**Probable ATP-dependent RNA helicase DDX49 (DDX49), Homo sapiens [Q9Y6V7] (entries 1 to 253 of 507)**

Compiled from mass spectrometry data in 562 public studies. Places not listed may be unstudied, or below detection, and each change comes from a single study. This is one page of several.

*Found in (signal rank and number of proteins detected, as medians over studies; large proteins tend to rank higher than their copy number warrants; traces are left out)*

myotubes [no. 650 of 4800 (1 study)]
PSN1 cells [no. 960 of 8900 (1 study)]
SW1463 cells [no. 1400 of 8600 (1 study)]
Flp-In T-REx 293 cells [no. 1500 of 8300 (1 study)]
OV231 cells [no. 1400 of 7200 (1 study)]
WaGa cells (Homo sapiens with Merkel cell polyomavirus) [no. 1100 of 4200 (1 study)]
OV81.2 cells [no. 1500 of 7200 (1 study)]
lymphoma cell lines [no. 1700 of 9100 (1 study)]
1BR3-hTERT cells [no. 1600 of 7400 (1 study)]
trophectoderm-like cells [no. 1800 of 8600 (1 study)]
MelJuSo cells [no. 1400 of 5000 (2 studies, 420 to 2400)]
KM12 cells [no. 1500 of 5500 (2 studies, 1200 to 1800)]
HCT-15 cells [no. 1500 of 5400 (1 study)]
KCNR cells [no. 1900 of 8700 (1 study)]
BE(2)-C cells [no. 1800 of 7400 (1 study)]
MFM223 and MDA-MB-231 cells [no. 1800 of 6900 (1 study)]
placenta barrier model [no. 1800 of 7000 (1 study)]
LM2 cells [no. 1900 of 7400 (1 study)]
prostate cancer cells [no. 2100 of 8400 (2 studies, 1500 to 2700)]
RD cells [no. 2000 of 7700 (2 studies, 1600 to 2400)]
A549 cells (Homo sapiens with Influenza A virus) [no. 2100 of 8800 (2 studies, 1600 to 2700)]
NCI-H660 cells [no. 2300 of 9500 (1 study)]
PEO1 cells [no. 1900 of 6300 (1 study)]
T2 cells [no. 1600 of 4700 (1 study)]
EA.hy926 cells [no. 2100 of 7900 (2 studies, 1300 to 2900)]
HL-60 cells [no. 1800 of 5500 (4 studies, 1400 to 3200)]
NCI-H23 cells [no. 1900 of 6100 (2 studies, 1800 to 2000)]
pancreatic cancer cells [no. 1900 of 6300 (3 studies, 1800 to 2800)]
Huh7 cells (Homo sapiens with SARS coronavirus) [no. 2000 of 6500 (1 study)]
blastocyst [no. 1900 of 5800 (1 study)]
D283 Med cells [no. 2400 of 9600 (1 study)]
induced hepatocytes [no. 1900 of 5900 (1 study)]
KM12C cells [no. 2000 of 6800 (1 study)]
HEK293 Flp-In cells [no. 2300 of 8400 (1 study)]
placenta [no. 1300 of 2500 (1 study)]
HT-1080 cells [no. 2300 of 8200 (3 studies, 2100 to 2600)]
MO3.13 cells [no. 1300 of 2400 (2 studies, 800 to 1700)]
MDA-MB-231-LM2 cells [no. 1900 of 5600 (1 study)]
MEG-01 cells [no. 2200 of 7300 (2 studies)]
CD4+ T cells [no. 2300 of 7700 (2 studies, 1900 to 2700)]
SNU-C5 cells (Homo sapiens with Escherichia coli) [no. 2500 of 9100 (1 study)]
HSMM-C3 cells [no. 1700 of 4100 (1 study)]
A549 cells (Homo sapiens with Simian adenovirus Y25 with Severe acute respiratory syndrome coronavirus 2) [no. 2100 of 6400 (1 study)]
SW620 cells [no. 2200 of 6700 (4 studies, 1400 to 4000)]
Huh7 cells (Homo sapiens with MERS coronavirus) [no. 2200 of 6900 (1 study)]
HMy2.C1R cells [no. 2300 of 7700 (1 study)]
HD-MB03 cells [no. 1800 of 4300 (2 studies, 1400 to 2100)]
HAP1 cells [no. 2200 of 7100 (10 studies, middle half 1700 to 2700)]
MEL202 R625G-DEG cells [no. 2400 of 7900 (1 study)]
293T cells [no. 2400 of 7600 (1 study)]
TEX cells [no. 2300 of 6800 (1 study)]
HCT116 cells [no. 2100 of 5900 (26 studies, middle half 1900 to 2300)]
293T cells (Homo sapiens with Severe acute respiratory syndrome coronavirus 2) [no. 2400 of 7600 (1 study)]
A2780 cells [no. 2400 of 7300 (3 studies, 1100 to 3900)]
CHP-212 cells [no. 1200 of 1900 (1 study)]
ALL-SIL cells [no. 1600 of 3300 (1 study)]
HepAD38 cells [no. 1800 of 4400 (1 study)]
SNU-C5 cells [no. 2500 of 8000 (1 study)]
OVCAR-3 cells [no. 2600 of 8700 (2 studies, 2100 to 3200)]
LS174T cells [no. 1900 of 4700 (2 studies, 1200 to 2700)]
SW48 cells [no. 1700 of 3400 (1 study)]
KM12L4a cells [no. 2100 of 5600 (1 study)]
fibroblasts (Homo sapiens with Human betaherpesvirus 5) [no. 2400 of 6900 (1 study)]
RH36 cells [no. 1900 of 4300 (1 study)]
Huh7 cells (Homo sapiens with Severe acute respiratory syndrome coronavirus 2) [no. 2500 of 7600 (1 study)]
SH-SY5Y cells [no. 2600 of 8000 (10 studies, middle half 2300 to 3300)]
PEER cells [no. 1700 of 3400 (1 study)]
DAOY cells [no. 2200 of 5900 (2 studies, 2200 to 2300)]
SK-N-BE(2) cells (Homo sapiens with Human alphaherpesvirus 3) [no. 2200 of 5600 (1 study)]
HEK293 cells [no. 2500 of 7000 (33 studies, middle half 2000 to 2900)]
HMC3 cells [no. 2600 of 8100 (2 studies, 2200 to 3000)]
cultured cancer cells [no. 2700 of 8300 (1 study)]
memory T cells [no. 2200 of 5500 (1 study)]
A673 cells [no. 2300 of 5900 (2 studies, 1400 to 3200)]
KM12SM cells [no. 2400 of 6700 (1 study)]
HEK293T cells [no. 2400 of 6300 (30 studies, middle half 2000 to 2700)]
KYSE-270 cells [no. 2700 of 8300 (1 study)]
tonsil [no. 1400 of 2200 (1 study)]
NALM-6 cells [no. 2700 of 8100 (1 study)]
QBI-293 cells [no. 2500 of 7000 (1 study)]
induced pluripotent stem cells [no. 2700 of 7800 (12 studies, middle half 2000 to 3500)]
SK-N-BE(2) cells [no. 2500 of 6600 (2 studies, 2200 to 2800)]
H460 cells [no. 2500 of 6500 (1 study)]
colon cancer cells [no. 2400 of 6100 (1 study)]
neural stem cells [no. 2800 of 8400 (2 studies, 2300 to 3300)]
SW480 and SW620 cells [no. 1900 of 3700 (1 study)]
HT-29 cells [no. 2800 of 8300 (4 studies, 1100 to 4100)]
melanoma cells [no. 2700 of 7400 (1 study)]
T24 cells [no. 2700 of 7700 (2 studies, 2700 to 2800)]
HepG2 cells [no. 2600 of 7000 (16 studies, middle half 1800 to 3000)]
cancer cell lines [no. 2600 of 6900 (2 studies, 2400 to 2800)]
SUP-T1 cells [no. 1700 of 3100 (1 study)]
T-REx-293 cells [no. 2600 of 7100 (2 studies, 2500 to 2700)]
MKL-1 cells (Homo sapiens with Merkel cell polyomavirus) [no. 2000 of 3900 (1 study)]
H1299 cells [no. 2700 of 7300 (3 studies, 2300 to 3700)]
MOLM-13 cells [no. 2400 of 5800 (3 studies, 1800 to 4000)]
P12-ICHIKAWA cells [no. 1800 of 3300 (1 study)]
MIA PaCa-2 cells [no. 2500 of 6100 (8 studies, middle half 2000 to 3300)]
IMR-90 cells [no. 2800 of 7500 (1 study)]
T cells [no. 2000 of 4000 (1 study)]
SK-BR-3 cells [no. 2400 of 5700 (2 studies, 2000 to 2800)]
Huh7 cells [no. 2700 of 7400 (9 studies, middle half 2500 to 3600)]
Caki-1 cells [no. 1900 of 3400 (1 study)]
endometrium [no. 2000 of 4000 (1 study)]
LPS141 cells [no. 2600 of 6600 (1 study)]
trophoblast stem cells [no. 2300 of 5200 (2 studies, 1600 to 3000)]
SK-MEL-2 cells [no. 2600 of 6600 (1 study)]
SNU-423 cells [no. 2600 of 6600 (1 study)]
GP2d cells [no. 2600 of 6200 (1 study)]
MAST109 cells [no. 3000 of 8700 (1 study)]
A375 cells [no. 2600 of 6200 (10 studies, middle half 2000 to 3500)]
U2OS cells [no. 2700 of 6600 (13 studies, middle half 2600 to 3000)]
NCI-H929 cells [no. 3000 of 8500 (1 study)]
Hep3B2.1-7 cells [no. 2700 of 6600 (1 study)]
MCF-7 cells [no. 2800 of 7200 (13 studies, middle half 2700 to 3200)]
SEM cells [no. 3000 of 8100 (1 study)]
glioma stem cells [no. 3100 of 8500 (2 studies, 2200 to 3900)]
cervical squamous cell carcinoma cells [no. 2700 of 6300 (1 study)]
HaCaT cells [no. 3100 of 8400 (3 studies, 2600 to 3800)]
SK-MEL-28 cells [no. 2800 of 7000 (2 studies, 2000 to 3700)]
Caco-2 cells [no. 2900 of 7100 (2 studies, 1600 to 4200)]
MCF10A cells [no. 2900 of 7200 (5 studies, 2000 to 3900)]
iPSC-derived macrophages [no. 3300 of 9100 (1 study)]
RCC4 cells [no. 2700 of 6300 (1 study)]
ovarian clear cell carcinoma cells [no. 2700 of 6100 (1 study)]
RKO cells [no. 2800 of 6500 (6 studies, 2200 to 3300)]
osteosarcoma cells [no. 2900 of 7100 (1 study)]
Mast97 cells [no. 3300 of 8700 (1 study)]
K562 cells [no. 2700 of 6000 (18 studies, middle half 2300 to 3000)]
LP-1 cells [no. 3200 of 8100 (1 study)]
MV4-11 cells [no. 2900 of 7000 (4 studies, 2400 to 3200)]
iPSC-derived cardiomyocytes [no. 3300 of 8800 (2 studies)]
renal proximal tubular epithelial cells [no. 3100 of 7500 (1 study)]
OVSAHO cells [no. 2500 of 5000 (1 study)]
renal proximal tubular epithelial cells (Homo sapiens with BK polyomavirus) [no. 3100 of 7500 (1 study)]
N/TERT-1 keratinocytes [no. 2900 of 6900 (1 study)]
PLB-985 cells [no. 2800 of 5900 (1 study)]
urothelial cells [no. 3100 of 7500 (1 study)]
Ramos cells [no. 2700 of 5500 (4 studies, 2600 to 4100)]
CCRF-CEM cells [no. 2200 of 3600 (1 study)]
JJN-3 cells [no. 3300 of 8400 (1 study)]
1321N1 cells [no. 3800 of 11000 (1 study)]
K029A cells [no. 2900 of 6600 (1 study)]
neural progenitor cells [no. 3100 of 7300 (3 studies, 2700 to 3600)]
H441 cells [no. 3200 of 7700 (2 studies, 3100 to 3300)]
ovarian tumor [no. 3300 of 8100 (2 studies, 2200 to 4400)]
Jurkat cells [no. 3000 of 6500 (13 studies, middle half 2300 to 3800)]
SF188 cells [no. 1900 of 2800 (1 study)]
A431 cells [no. 3300 of 8000 (2 studies, 2200 to 4400)]
SU.86.86 cells [no. 3300 of 7900 (1 study)]
pluripotent stem cells [no. 2800 of 5600 (1 study)]
PANC-1 cells [no. 3300 of 7800 (3 studies, 2800 to 3500)]
HPB-ALL cells [no. 2100 of 3200 (1 study)]
urothelial cells (Homo sapiens with BK polyomavirus) [no. 3200 of 7500 (1 study)]
HaCaT cells (Homo sapiens with Human alphaherpesvirus 1) [no. 2800 of 5800 (1 study)]
MOLT-16 cells [no. 2100 of 3400 (1 study)]
OMM2.3 cells [no. 2100 of 3300 (1 study)]
A375R cells [no. 2800 of 5600 (1 study)]
embryonic stem cells [no. 3200 of 7200 (5 studies, 2000 to 4500)]
DLD-1 cells [no. 2800 of 5600 (6 studies, 1400 to 3600)]
BT-474 cells [no. 2900 of 6100 (3 studies, 2400 to 4200)]
head and neck squamous cell carcinoma tumor [no. 3600 of 9200 (1 study)]
HEK293A cells [no. 2500 of 4400 (1 study)]
T-ALL cells [no. 3300 of 7500 (1 study)]
pancreatic stellate cells [no. 2500 of 4200 (1 study)]
LS180 cells [no. 4000 of 11000 (1 study)]
fibroblasts [no. 3300 of 7300 (3 studies, 2700 to 3900)]
SK-MEL-239 cells [no. 2600 of 4700 (1 study)]
SK-MEL-147 cells [no. 3500 of 8000 (1 study)]
SW480 cells [no. 3300 of 7400 (6 studies, 2800 to 4300)]
bladder cancer cell lines [no. 2700 of 4900 (1 study)]
CD8+ CAR-T cells [no. 3100 of 6400 (1 study)]
A549-ACE2 cells [no. 2800 of 5100 (1 study)]
iPSC-derived midbrain progenitor cells [no. 3200 of 6700 (1 study)]
umbilical vein endothelial cells [no. 3100 of 6200 (2 studies, 2400 to 3800)]
tumor pericytes [no. 2900 of 5600 (1 study)]
MDA-MB-468 cells [no. 3200 of 6700 (3 studies, 1900 to 4500)]
LM3 cells [no. 2900 of 5300 (1 study)]
NCI-H1568 cells [no. 3400 of 7200 (1 study)]
mesenchymal stem cells [no. 3100 of 6300 (1 study)]
C-28/I2 cells [no. 2500 of 3800 (1 study)]
A549 cells (Homo sapiens with Human adenovirus C serotype 5) [no. 3000 of 5600 (1 study)]
HSB-2 cells [no. 2300 of 3300 (1 study)]
Kasumi-1 cells [no. 2900 of 5200 (2 studies, 2500 to 3300)]
Burkitt lymphoma tumor [no. 2800 of 4900 (1 study)]
LS1034 cells [no. 3600 of 7900 (1 study)]
Merkel cell carcinoma xenograft tumor (Homo sapiens with Mus musculus) [no. 4100 of 11000 (1 study)]
TT cells [no. 3600 of 8100 (1 study)]
OCI-AML2 cells [no. 2900 of 5200 (2 studies, 2300 to 3600)]
NCI-H2030 cells [no. 3000 of 5600 (2 studies, 2600 to 3500)]
IGROV1 cells [no. 2900 of 5200 (1 study)]
WM239A cells [no. 3400 of 7200 (1 study)]
NT2-D1 cells [no. 2800 of 4800 (1 study)]
LNCaP cells [no. 3300 of 6400 (4 studies, 2400 to 3900)]
iPSC-derived neurons [no. 3500 of 7500 (4 studies, 2000 to 4500)]
Ewing sarcoma xenograft tumors (Homo sapiens with Mus musculus) [no. 3000 of 5600 (1 study)]
colorectal cancer organoids [no. 3200 of 6300 (2 studies, 3200 to 3300)]
A549 cells [no. 3500 of 7400 (14 studies, middle half 2700 to 4100)]
SK-N-BE(2)-C cells [no. 2800 of 4700 (1 study)]
HBEC3-KT cells [no. 2800 of 4600 (1 study)]
naive T cells [no. 3000 of 5400 (1 study)]
cholangiocytes [no. 3600 of 7500 (1 study)]
A549-ACE2 cells (Homo sapiens with Severe acute respiratory syndrome coronavirus 2) [no. 3000 of 5200 (1 study)]
NIH:OVCAR-3 cells [no. 2900 of 4900 (1 study)]
BLM cells [no. 3600 of 7700 (1 study)]
AGS cells [no. 3000 of 5300 (3 studies, 2100 to 3600)]
Panc 10.05 cells [no. 3100 of 5500 (1 study)]
iPSC-derived astrocytes [no. 3400 of 6800 (2 studies, 2400 to 4400)]
TIG-3 cells [no. 3400 of 6700 (1 study)]
medulloblastoma [no. 3600 of 7700 (2 studies, 3500 to 3700)]
RC-K8 cells [no. 3700 of 7800 (1 study)]
22Rv1 cells [no. 3200 of 6000 (5 studies, 1800 to 3600)]
neuroblastoma cells [no. 2600 of 3800 (1 study)]
CHME3 cells [no. 2600 of 3800 (1 study)]
medulloblastoma tumor [no. 3800 of 8300 (1 study)]
ERα-CALUX cells [no. 2900 of 4700 (1 study)]
PC-3 cells [no. 3500 of 6900 (7 studies, 610 to 4600)]
SKM-1 cells [no. 3200 of 6000 (1 study)]
OPM-2 cells [no. 3800 of 8100 (1 study)]
AC16 cells [no. 3400 of 6500 (2 studies, 3200 to 3600)]
U-937 cells [no. 3400 of 6400 (3 studies, 2200 to 3600)]
T47D cells [no. 3300 of 6200 (2 studies, 2600 to 4100)]
OECM-1 cells [no. 3500 of 6700 (1 study)]
ES-2 cells [no. 3000 of 4800 (1 study)]
NB1 cells [no. 3900 of 8300 (2 studies, 3700 to 4100)]
Mono-Mac-6 cells [no. 3300 of 6000 (1 study)]
MM.1S cells [no. 3500 of 6800 (5 studies, 2800 to 3700)]
MM6 cells [no. 3300 of 5900 (1 study)]
KG-1 cells [no. 3400 of 6000 (1 study)]
JeKo-1 cells [no. 3200 of 5500 (1 study)]
UM-UC-3 cells [no. 3100 of 5200 (1 study)]
EOL-1 cells [no. 3300 of 5900 (1 study)]
HEL cells [no. 3200 of 5500 (1 study)]
SIG-M5 cells [no. 3300 of 5800 (1 study)]
cerebral organoids [no. 3400 of 6100 (4 studies, 1700 to 4700)]
lentoid bodies [no. 4100 of 8700 (1 study)]
fibroblasts (Homo sapiens with human cytomegalovirus) [no. 3600 of 6600 (1 study)]
patient-derived tumoroids [no. 3600 of 6600 (1 study)]
THP-1 cells [no. 3400 of 6100 (8 studies, middle half 1800 to 3900)]
NCI-H1975 cells [no. 3900 of 7900 (1 study)]
HFFF-TERT fibroblasts (Homo sapiens with human cytomegalovirus) [no. 3800 of 7300 (1 study)]
glioblastoma cells [no. 4100 of 8700 (2 studies, 3300 to 5000)]
HUVEC [no. 4200 of 8900 (2 studies, 3500 to 4800)]
giant cell tumor of bone cells [no. 3700 of 7000 (1 study)]
THP-1 macrophages [no. 3300 of 5500 (4 studies, 2400 to 3600)]
SKOV3-IP1 cells [no. 3500 of 6300 (1 study)]
SUM159PT cells [no. 3400 of 5600 (5 studies, 2300 to 3900)]
SW1990 cells [no. 3800 of 7000 (1 study)]
KG-1a cells [no. 3500 of 6000 (1 study)]
OVCAR-8 cells [no. 3600 of 6300 (2 studies, 2800 to 4400)]
H4 cells [no. 3200 of 5100 (1 study)]
HEL92.1.7 cells [no. 3400 of 5800 (1 study)]
foreskin fibroblasts [no. 4300 of 9000 (1 study)]